**Bacillus subtilis est, Carboxylesterase [O32232]**

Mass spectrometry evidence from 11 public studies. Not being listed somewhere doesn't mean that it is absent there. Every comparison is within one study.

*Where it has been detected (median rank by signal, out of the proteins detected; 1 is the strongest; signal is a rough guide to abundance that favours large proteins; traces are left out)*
- spores and germinating cells [rank 250 of 1500 (1 study)]
- spores [rank 410 of 1300 (1 study)]
- pellicle biofilm [rank 590 of 2500 (1 study)]
- cultured cells [rank 560 of 1700 (7 studies, 460 to 1100)]

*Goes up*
- cytosolic proteins of Bacillus subtilis 168 trp+ grown in Belitsky minimal medium; 1 mM diamide for 1 h vs untreated control: 2.6x (n=3)
- Bacillus subtilis 168 cells grown in LB; transition phase vs late exponential phase, ymcA deletion: 1.6x (n=4)
- Bacillus subtilis 168 cells grown in LB; transition phase vs late exponential phase, (p)ppGpp0 mutant: 1.9x (n=4)